Homo sapiens A8K1J3, UV excision repair protein RAD23

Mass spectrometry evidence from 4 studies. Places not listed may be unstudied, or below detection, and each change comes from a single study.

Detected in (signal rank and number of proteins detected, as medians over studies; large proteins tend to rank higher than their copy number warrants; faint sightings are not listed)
  coronary artery smooth muscle cells — #1900 of 3800 (1 study)
  gingival fibroblasts (Homo sapiens with Human alphaherpesvirus 1) — #2500 of 5200 (1 study)
  macrophages — #2300 of 3900 (1 study)

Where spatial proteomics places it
  cytosol — HEK293 cells